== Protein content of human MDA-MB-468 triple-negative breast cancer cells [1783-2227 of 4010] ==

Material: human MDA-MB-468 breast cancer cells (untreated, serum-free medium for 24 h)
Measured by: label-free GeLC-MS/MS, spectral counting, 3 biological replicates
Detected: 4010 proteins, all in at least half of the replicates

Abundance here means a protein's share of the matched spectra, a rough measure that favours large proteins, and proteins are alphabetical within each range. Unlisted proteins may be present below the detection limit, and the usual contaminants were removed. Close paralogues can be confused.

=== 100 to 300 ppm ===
AARS2 (Alanine--tRNA ligase, mitochondrial); ABHD14B (Putative protein-lysine deacylase ABHD14B); AGRN (Agrin); AKAP13 (A-kinase anchor protein 13); AMPD2 (AMP deaminase 2); AP2M1 (AP-2 complex subunit mu); AP3M1 (AP-3 complex subunit mu-1); APP (Amyloid-beta precursor protein); APPL1 (DCC-interacting protein 13-alpha).
AQR (RNA helicase aquarius); ARF6 (ADP-ribosylation factor 6); ARHGAP29 (Rho GTPase-activating protein 29); ARMT1 (Damage-control phosphatase ARMT1); ATG3 (Ubiquitin-like-conjugating enzyme ATG3); BAG2 (BAG family molecular chaperone regulator 2); BYSL (Bystin); CAMSAP3 (Calmodulin-regulated spectrin-associated protein 3); CARM1 (Histone-arginine methyltransferase CARM1).
CAVIN1 (Caveolae-associated protein 1); CD82 (CD82 antigen); CDC73 (Parafibromin); CDK11B/CDK11A (Cyclin-dependent kinase 11B); CHD1 (Chromodomain-helicase-DNA-binding protein 1); CHMP4B (Charged multivesicular body protein 4b); CLASP2 (CLIP-associating protein 2); CLDN3 (Claudin-3); CLPX (ATP-dependent clpX-like chaperone, mitochondrial).
COA7 (Cytochrome c oxidase assembly factor 7); COG2 (Conserved oligomeric Golgi complex subunit 2); COG4 (Conserved oligomeric Golgi complex subunit 4); COPS8 (COP9 signalosome complex subunit 8); COX6C (Cytochrome c oxidase subunit 6C); CTNNBL1 (Beta-catenin-like protein 1); CTR9 (RNA polymerase-associated protein CTR9 homolog); CYP51A1 (Lanosterol 14-alpha demethylase); DDAH1 (N(G),N(G)-dimethylarginine dimethylaminohydrolase 1).
DDR1 (Epithelial discoidin domain-containing receptor 1); DDX24 (ATP-dependent RNA helicase DDX24); DHX29 (ATP-dependent RNA helicase DHX29); DLG1 (Disks large homolog 1); DNAJB11 (DnaJ homolog subfamily B member 11); DNAJC7 (DnaJ homolog subfamily C member 7); DNPEP (Aspartyl aminopeptidase); DRG2 (Developmentally-regulated GTP-binding protein 2); EIF2B4 (Translation initiation factor eIF2B subunit delta).
EIF4A2 (Eukaryotic initiation factor 4A-II); EMC3 (ER membrane protein complex subunit 3); ERMP1 (Endoplasmic reticulum metallopeptidase 1); ESRP1 (Epithelial splicing regulatory protein 1); FAM162A (Protein FAM162A); FGFBP1 (Fibroblast growth factor-binding protein 1); FKBP5 (Peptidyl-prolyl cis-trans isomerase FKBP5); FRYL (Protein furry homolog-like); GATAD2A (Transcriptional repressor p66-alpha).
GBE1 (1,4-alpha-glucan-branching enzyme); GLMN (Glomulin); GNG12 (Guanine nucleotide-binding protein G(I)/G(S)/G(O) subunit gamma-12); GNL3 (Guanine nucleotide-binding protein-like 3); GPX1 (Glutathione peroxidase 1); GRIPAP1 (GRIP1-associated protein 1); GRWD1 (Glutamate-rich WD repeat-containing protein 1); GUK1 (Guanylate kinase); HACD3 (Very-long-chain (3R)-3-hydroxyacyl-CoA dehydratase 3).
HEBP1 (Heme-binding protein 1); HGS (Hepatocyte growth factor-regulated tyrosine kinase substrate); HID1 (Protein HID1); HMGCL/HMGCLL1 (Hydroxymethylglutaryl-CoA lyase, mitochondrial); HNRNPH2 (Heterogeneous nuclear ribonucleoprotein H2); IGF2BP3 (Insulin-like growth factor 2 mRNA-binding protein 3); IMP3 (U3 small nucleolar ribonucleoprotein protein IMP3); IRGQ (Immunity-related GTPase family Q protein); ISOC1 (Isochorismatase domain-containing protein 1).
KIF2A (Kinesin-like protein KIF2A); LARP4B (La-related protein 4B); LBR (Delta(14)-sterol reductase LBR); LEMD2 (LEM domain-containing protein 2); LIG3 (DNA ligase 3); LRRC57 (Leucine-rich repeat-containing protein 57); LSM4 (U6 snRNA-associated Sm-like protein LSm4); LUC7L (Putative RNA-binding protein Luc7-like 1); LYPLA2 (Acyl-protein thioesterase 2).
MGST3 (Glutathione S-transferase 3, mitochondrial); MMS19 (MMS19 nucleotide excision repair protein homolog); MOB4 (MOB-like protein phocein); MORC2 (ATPase MORC2); MRPL21 (Large ribosomal subunit protein bL21m); MRPL37 (Large ribosomal subunit protein mL37); MRPL39 (Large ribosomal subunit protein mL39); MRPL45 (Large ribosomal subunit protein mL45); MRPL46 (Large ribosomal subunit protein mL46).
MRPL47 (Large ribosomal subunit protein uL29m); MRPS11 (Small ribosomal subunit protein uS11m); MRPS17 (Small ribosomal subunit protein uS17m); MRPS9 (Small ribosomal subunit protein uS9m); MYG1 (MYG1 exonuclease); NAA25 (N-alpha-acetyltransferase 25, NatB auxiliary subunit); NAXD (ATP-dependent (S)-NAD(P)H-hydrate dehydratase); NCOR2 (Nuclear receptor corepressor 2); NDC1 (Nucleoporin NDC1).
NDUFA13 (NADH dehydrogenase [ubiquinone] 1 alpha subcomplex subunit 13); NMT1 (Glycylpeptide N-tetradecanoyltransferase 1); NOL10 (Nucleolar protein 10); NOLC1 (Nucleolar and coiled-body phosphoprotein 1); NT5E (5'-nucleotidase); NTMT1 (N-terminal Xaa-Pro-Lys N-methyltransferase 1); NUP210 (Nuclear pore membrane glycoprotein 210); NUP50 (Nuclear pore complex protein Nup50); OCIAD2 (OCIA domain-containing protein 2).
OGA (Protein O-GlcNAcase); OSBPL11 (Oxysterol-binding protein-related protein 11); OSBPL8 (Oxysterol-binding protein-related protein 8); OSTF1 (Osteoclast-stimulating factor 1); P3H1 (Prolyl 3-hydroxylase 1); PBRM1 (Protein polybromo-1); PDHX (Pyruvate dehydrogenase protein X component, mitochondrial); PDXP (Chronophin); PEA15 (Astrocytic phosphoprotein PEA-15).
PEX11B (Peroxisomal membrane protein 11B); PFDN4 (Prefoldin subunit 4); PICALM/SNAP91 (Phosphatidylinositol-binding clathrin assembly protein); PLS1 (Plastin-1); PNPO (Pyridoxine-5'-phosphate oxidase); POLR1G (DNA-directed RNA polymerase I subunit RPA34); PPIE (Peptidyl-prolyl cis-trans isomerase E); PPP2R2A/PPP2R2D/PPP2R2C (Serine/threonine-protein phosphatase 2A 55 kDa regulatory subunit B alpha isoform); PPP6C (Serine/threonine-protein phosphatase 6 catalytic subunit).
PRKRA (Interferon-inducible double-stranded RNA-dependent protein kinase activator A); PRPF4 (U4/U6 small nuclear ribonucleoprotein Prp4); PSPC1 (Paraspeckle component 1); PTRH2 (Peptidyl-tRNA hydrolase 2, mitochondrial); PWP2 (Periodic tryptophan protein 2 homolog); PYM1 (Partner of Y14 and mago); RAB25 (Ras-related protein Rab-25); RAB27B (Ras-related protein Rab-27B); RAPH1 (Ras-associated and pleckstrin homology domains-containing protein 1).
RASAL2 (Ras GTPase-activating protein nGAP); RBPMS/RBPMS2 (RNA-binding protein with multiple splicing); REEP5 (Receptor expression-enhancing protein 5); RELA (Transcription factor p65); RFC5 (Replication factor C subunit 5); RIC8A (Chaperone Ric-8A); ROCK1 (Rho-associated protein kinase 1); RPAP3 (RNA polymerase II-associated protein 3); RPF2 (Ribosome production factor 2 homolog).
RTKN (Rhotekin); SCARB2 (Lysosome membrane protein 2); SDC1 (Syndecan-1); SEC24B (Protein transport protein Sec24B); SF3B5 (Splicing factor 3B subunit 5); SGTA (Small glutamine-rich tetratricopeptide repeat-containing protein alpha); SHTN1 (Shootin-1); SLC25A1 (Tricarboxylate transport protein, mitochondrial); SLC25A12 (Electrogenic aspartate/glutamate antiporter SLC25A12, mitochondrial).
SLC4A2/SLC4A3 (Anion exchange protein 2); SMAP (Small acidic protein); SMARCE1 (SWI/SNF-related matrix-associated actin-dependent regulator of chromatin subfamily E member 1); SNRPE (Small nuclear ribonucleoprotein E); SPINT1 (Kunitz-type protease inhibitor 1); SRP9 (Signal recognition particle 9 kDa protein); ST14 (Suppressor of tumorigenicity 14 protein); STIM1 (Stromal interaction molecule 1); SUPV3L1 (ATP-dependent RNA helicase SUPV3L1, mitochondrial).
SYPL1 (Synaptophysin-like protein 1); TANC1 (Protein TANC1); TBK1 (Serine/threonine-protein kinase TBK1); TBL1XR1/TBL1X/TBL1Y (F-box-like/WD repeat-containing protein TBL1XR1); TEX10 (Testis-expressed protein 10); TFAM (Transcription factor A, mitochondrial); THEM6 (Protein THEM6); THYN1 (Thymocyte nuclear protein 1); TM9SF4 (Transmembrane 9 superfamily member 4).
TMEM43 (Transmembrane protein 43); TRIP10 (Cdc42-interacting protein 4); TRMT6 (tRNA (adenine(58)-N(1))-methyltransferase non-catalytic subunit TRM6); TSFM (Elongation factor Ts, mitochondrial); TUBB3 (Tubulin beta-3 chain); TXNDC9 (Thioredoxin domain-containing protein 9); UCHL5 (Ubiquitin carboxyl-terminal hydrolase isozyme L5); UFD1 (Ubiquitin recognition factor in ER-associated degradation protein 1); UFSP2 (Ufm1-specific protease 2).
VPS28 (Vacuolar protein sorting-associated protein 28 homolog); VPS29 (Vacuolar protein sorting-associated protein 29); WBP2 (WW domain-binding protein 2); WDR6 (tRNA (34-2'-O)-methyltransferase regulator WDR6); ZC3H4 (Zinc finger CCCH domain-containing protein 4); ZNF207 (BUB3-interacting and GLEBS motif-containing protein ZNF207); ZRANB2 (Zinc finger Ran-binding domain-containing protein 2).

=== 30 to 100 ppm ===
AAK1 (AP2-associated protein kinase 1); ABCF3 (ATP-binding cassette sub-family F member 3); ABI1 (Abl interactor 1); ADGRL2 (Adhesion G protein-coupled receptor L2); AK6 (Adenylate kinase isoenzyme 6); AKR7A2/AKR7L/AKR7A3 (Aflatoxin B1 aldehyde reductase member 2); ALDH4A1 (Delta-1-pyrroline-5-carboxylate dehydrogenase, mitochondrial); ANKFY1 (Rabankyrin-5); ARMC10 (Armadillo repeat-containing protein 10); ASRGL1 (Isoaspartyl peptidase/L-asparaginase); ATL2 (Atlastin-2); ATP6V0D1 (V-type proton ATPase subunit d 1); ATP6V1G1/ATP6V1G2 (V-type proton ATPase subunit G 1); ATP6V1H (V-type proton ATPase subunit H); BCCIP (BRCA2 and CDKN1A-interacting protein); BROX (BRO1 domain-containing protein BROX).
C6orf132 (Uncharacterized protein C6orf132); CAMK2G (Calcium/calmodulin-dependent protein kinase type II subunit gamma); CASK (Peripheral plasma membrane protein CASK); CASP8 (Caspase-8); CDC42EP4 (Cdc42 effector protein 4); CDK5RAP3 (CDK5 regulatory subunit-associated protein 3); CDKN2A/CDKN2B (Cyclin-dependent kinase inhibitor 2A); CEBPB (CCAAT/enhancer-binding protein beta); CHMP5 (Charged multivesicular body protein 5); CLPB (Mitochondrial disaggregase); CLPTM1L (Lipid scramblase CLPTM1L); COG1 (Conserved oligomeric Golgi complex subunit 1); COMMD3 (COMM domain-containing protein 3); COPS2 (COP9 signalosome complex subunit 2); COPS5 (COP9 signalosome complex subunit 5); COQ9 (Ubiquinone biosynthesis protein COQ9, mitochondrial).
CORO7/PAM16 (Coronin-7); COX20 (Cytochrome c oxidase assembly protein COX20, mitochondrial); CPSF4 (Cleavage and polyadenylation specificity factor subunit 4); CRIP2 (Cysteine-rich protein 2); CRKL (Crk-like protein); CTPS2 (CTP synthase 2); CXADR (Coxsackievirus and adenovirus receptor); CYP1B1 (Cytochrome P450 1B1); DAP3 (Small ribosomal subunit protein mS29); DCK (Deoxycytidine kinase); DCUN1D1 (DCN1-like protein 1); DDRGK1 (DDRGK domain-containing protein 1); DDX10 (Probable ATP-dependent RNA helicase DDX10); DDX47 (Probable ATP-dependent RNA helicase DDX47); DHRS1 (Dehydrogenase/reductase SDR family member 1); DHRS11 (Dehydrogenase/reductase SDR family member 11).
DHTKD1 (2-oxoadipate dehydrogenase complex component E1); DOHH (Deoxyhypusine hydroxylase); DTX3L (E3 ubiquitin-protein ligase DTX3L); DYNC1LI2 (Cytoplasmic dynein 1 light intermediate chain 2); EIF1AX/EIF1AY (Eukaryotic translation initiation factor 1A, X-chromosomal); ELAPOR1 (Endosome/lysosome-associated apoptosis and autophagy regulator 1); EMC8 (ER membrane protein complex subunit 8); EXOC6B (Exocyst complex component 6B); FAF2 (FAS-associated factor 2); FAM111B (Serine protease FAM111B); FBXO3 (F-box only protein 3); FHL3 (Four and a half LIM domains protein 3); FHOD1 (FH1/FH2 domain-containing protein 1); FIP1L1 (Pre-mRNA 3'-end-processing factor FIP1); FKBP15 (FK506-binding protein 15); FKBP2 (Peptidyl-prolyl cis-trans isomerase FKBP2).
FLAD1 (FAD synthase); GAR1 (H/ACA ribonucleoprotein complex subunit 1); GBF1 (Golgi-specific brefeldin A-resistance guanine nucleotide exchange factor 1); GET4 (Golgi to ER traffic protein 4 homolog); GFUS (GDP-L-fucose synthase); GM2A (Ganglioside GM2 activator); GMIP (GEM-interacting protein); GMPPB (Mannose-1-phosphate guanylyltransferase catalytic subunit beta); GOLGA3 (Golgin subfamily A member 3); GPD1L/GPD1 (Glycerol-3-phosphate dehydrogenase 1-like protein); GSK3B (Glycogen synthase kinase-3 beta); GTF3C1 (General transcription factor 3C polypeptide 1); GTF3C4 (General transcription factor 3C polypeptide 4); H1-4 (Histone H1.4); HMGN1 (Non-histone chromosomal protein HMG-14); HMMR (Hyaluronan mediated motility receptor).
HNRNPLL (Heterogeneous nuclear ribonucleoprotein L-like); HSDL2 (Hydroxysteroid dehydrogenase-like protein 2); IGBP1 (Immunoglobulin-binding protein 1); IK (Protein Red); ILK (Scaffold protein ILK); ITGB5 (Integrin beta-5); IVD (Isovaleryl-CoA dehydrogenase, mitochondrial); IWS1 (Protein IWS1 homolog); KIF20A (Kinesin-like protein KIF20A); KIFC1 (Kinesin-like protein KIFC1); KPNA1 (Importin subunit alpha-5); KYAT3 (Kynurenine--oxoglutarate transaminase 3); LAS1L (Ribosomal biogenesis protein LAS1L); LEMD3 (Inner nuclear membrane protein Man1); LMO7 (LIM domain only protein 7); LPCAT2 (Lysophosphatidylcholine acyltransferase 2).
LSM6 (U6 snRNA-associated Sm-like protein LSm6); LTN1 (E3 ubiquitin-protein ligase listerin); LXN (Latexin); MAGI3 (Membrane-associated guanylate kinase, WW and PDZ domain-containing protein 3); MAP2K1 (Dual specificity mitogen-activated protein kinase kinase 1); MAP7 (Ensconsin); MAP7D1 (MAP7 domain-containing protein 1); MAPK13 (Mitogen-activated protein kinase 13); MBNL1/MBNL3 (Muscleblind-like protein 1); MBOAT7 (Membrane-bound acylglycerophosphatidylinositol O-acyltransferase MBOAT7); MCCC2 (Methylcrotonoyl-CoA carboxylase beta chain, mitochondrial); MCMBP (Mini-chromosome maintenance complex-binding protein); ME2 (NAD-dependent malic enzyme, mitochondrial); MEAK7 (MTOR-associated protein MEAK7); METAP1 (Methionine aminopeptidase 1); METTL13 (eEF1A lysine and N-terminal methyltransferase).
MGMT (Methylated-DNA--protein-cysteine methyltransferase); MICALL1 (MICAL-like protein 1); MIOS (GATOR2 complex protein MIOS); MME (Neprilysin); MOB1A (MOB kinase activator 1A); MPST (3-mercaptopyruvate sulfurtransferase); MRPL14 (Large ribosomal subunit protein uL14m); MRPL32 (Large ribosomal subunit protein bL32m); MRPL38 (Large ribosomal subunit protein mL38); MRPL40 (Large ribosomal subunit protein mL40); MRPS2 (Small ribosomal subunit protein uS2m); MRPS25 (Small ribosomal subunit protein mS25); MTCL1/MTCL3 (Microtubule cross-linking factor 1); MTOR (Serine/threonine-protein kinase mTOR); MVK (Mevalonate kinase); NBN (Nibrin).
NCSTN (Nicastrin); NDUFA10 (NADH dehydrogenase [ubiquinone] 1 alpha subcomplex subunit 10, mitochondrial); NDUFAF4 (NADH dehydrogenase [ubiquinone] 1 alpha subcomplex assembly factor 4); NDUFB4 (NADH dehydrogenase [ubiquinone] 1 beta subcomplex subunit 4); NECTIN4 (Nectin-4); NEDD4 (E3 ubiquitin-protein ligase NEDD4); NFKB2 (Nuclear factor NF-kappa-B p100 subunit); NHSL1 (NHS-like protein 1); NIBAN1 (Protein Niban 1); NIP7 (60S ribosome subunit biogenesis protein NIP7 homolog); NIPBL (Nipped-B-like protein); NOL3 (Nucleolar protein 3); NOP14 (Nucleolar protein 14); NOP16 (Nucleolar protein 16); NPC2 (NPC intracellular cholesterol transporter 2); NT5C2 (Cytosolic purine 5'-nucleotidase).
NUDT8 (Mitochondrial coenzyme A diphosphatase NUDT8); NUP188 (Nucleoporin NUP188); NUP85 (Nuclear pore complex protein Nup85); NXF1 (Nuclear RNA export factor 1); OCIAD1 (OCIA domain-containing protein 1); OSGEP (tRNA N6-adenosine threonylcarbamoyltransferase); PAK4 (Serine/threonine-protein kinase PAK 4); PALLD (Palladin); PAPOLA/PAPOLB (Poly(A) polymerase alpha); PATJ (InaD-like protein); PATL1 (Protein PAT1 homolog 1); PCYT2 (Ethanolamine-phosphate cytidylyltransferase); PDPR (Pyruvate dehydrogenase phosphatase regulatory subunit, mitochondrial); PFKFB2/PFKFB1 (6-phosphofructo-2-kinase/fructose-2,6-bisphosphatase 2); PLCG1 (1-phosphatidylinositol 4,5-bisphosphate phosphodiesterase gamma-1); PLP2 (Proteolipid protein 2).
PLPBP (Pyridoxal phosphate homeostasis protein); PLRG1 (Pleiotropic regulator 1); PMPCB (Mitochondrial-processing peptidase subunit beta); POLE3 (DNA polymerase epsilon subunit 3); PPAN (Suppressor of SWI4 1 homolog); PPM1B (Protein phosphatase 1B); PPP1R14B (Protein phosphatase 1 regulatory subunit 14B); PPP4R2 (Serine/threonine-protein phosphatase 4 regulatory subunit 2); PPP4R3A/PPP4R3B (Serine/threonine-protein phosphatase 4 regulatory subunit 3A); PREB (Guanine nucleotide-exchange factor SEC12); PSMB7 (Proteasome subunit beta type-7); PTCD3 (Small ribosomal subunit protein mS39); PTGES2 (Prostaglandin E synthase 2); PTGFRN (Prostaglandin F2 receptor negative regulator); PTPN11 (Tyrosine-protein phosphatase non-receptor type 11); PUM1 (Pumilio homolog 1).
PUS7 (Pseudouridylate synthase 7 homolog); RABL3 (Rab-like protein 3); RAD23B (UV excision repair protein RAD23 homolog B); RALA (Ras-related protein Ral-A); RBBP9 (Serine hydrolase RBBP9); RBM17 (Splicing factor 45); RBM3 (RNA-binding protein 3); RBM34 (RNA-binding protein 34); RBM47 (RNA-binding protein 47); RBX1 (E3 ubiquitin-protein ligase RBX1); RDH10 (Retinol dehydrogenase 10); REPS1/REPS2 (RalBP1-associated Eps domain-containing protein 1); RNF20 (E3 ubiquitin-protein ligase BRE1A); RNF214 (RING finger protein 214); RNPS1 (RNA-binding protein with serine-rich domain 1); RPA2 (Replication protein A 32 kDa subunit).
RPL29 (Large ribosomal subunit protein eL29); RPL34 (Large ribosomal subunit protein eL34); RPL37A/RPL37AP8 (Large ribosomal subunit protein eL43); RRP1 (Ribosomal RNA processing protein 1 homolog A); RRS1 (Ribosome biogenesis regulatory protein homolog); RUFY1 (RUN and FYVE domain-containing protein 1); SCAF8 (SR-related and CTD-associated factor 8); SEC23IP (SEC23-interacting protein); SLC12A9 (Solute carrier family 12 member 9); SLC1A4 (Neutral amino acid transporter A); SLC25A10 (Mitochondrial dicarboxylate carrier); SLC5A6 (Sodium-dependent multivitamin transporter); SLC7A5/SLC7A7 (Large neutral amino acids transporter small subunit 1); SMNDC1 (Survival of motor neuron-related-splicing factor 30); SMPD4 (Sphingomyelin phosphodiesterase 4); SNRPC (U1 small nuclear ribonucleoprotein C).
SNRPD1 (Small nuclear ribonucleoprotein Sm D1); SNX12 (Sorting nexin-12); SNX6 (Sorting nexin-6); SPC24 (Kinetochore protein Spc24); SRM (Spermidine synthase); SRP54 (Signal recognition particle subunit SRP54); SRSF10/SRSF12 (Serine/arginine-rich splicing factor 10); SSR1 (Translocon-associated protein subunit alpha); STEAP4 (Metalloreductase STEAP4); STK26 (Serine/threonine-protein kinase 26); STK38/STK38L (Serine/threonine-protein kinase 38); STXBP3 (Syntaxin-binding protein 3); SUCLG1 (Succinate--CoA ligase [ADP/GDP-forming] subunit alpha, mitochondrial); SUGP1 (SURP and G-patch domain-containing protein 1); SULT2B1 (Sulfotransferase 2B1); TAB1 (TGF-beta-activated kinase 1 and MAP3K7-binding protein 1).
TBCE (Tubulin-specific chaperone E); TCF20 (Transcription factor 20); THOC6 (THO complex subunit 6); TIMM13 (Mitochondrial import inner membrane translocase subunit Tim13); TIMM29 (Mitochondrial import inner membrane translocase subunit Tim29); TNPO2 (Transportin-2); TPMT (Thiopurine S-methyltransferase); TRAPPC3 (Trafficking protein particle complex subunit 3); TRIM33 (E3 ubiquitin-protein ligase TRIM33); TRIP6 (Thyroid receptor-interacting protein 6); TRMT61A (tRNA (adenine(58)-N(1))-methyltransferase catalytic subunit TRMT61A); TRPS1 (Zinc finger transcription factor Trps1); TRRAP (Transformation/transcription domain-associated protein); TTC1 (Tetratricopeptide repeat protein 1); TXNDC17 (Thioredoxin domain-containing protein 17); TYK2 (Non-receptor tyrosine-protein kinase TYK2).
UBE3A (Ubiquitin-protein ligase E3A); UBE4A (Ubiquitin conjugation factor E4 A); UBLCP1 (Ubiquitin-like domain-containing CTD phosphatase 1); UPF3B (Regulator of nonsense transcripts 3B); USP15 (Ubiquitin carboxyl-terminal hydrolase 15); USP19 (Ubiquitin carboxyl-terminal hydrolase 19); UTP15 (U3 small nucleolar RNA-associated protein 15 homolog); VAC14 (Protein VAC14 homolog); VAMP3 (Vesicle-associated membrane protein 3); VAMP8 (Vesicle-associated membrane protein 8); VBP1 (Prefoldin subunit 3); WDR3 (WD repeat-containing protein 3); WDR5 (WD repeat-containing protein 5); WDR75 (WD repeat-containing protein 75); YME1L1 (ATP-dependent zinc metalloprotease YME1L1); ZC3H14 (Zinc finger CCCH domain-containing protein 14).
ZNF148 (Zinc finger protein 148); ZNRF2 (E3 ubiquitin-protein ligase ZNRF2).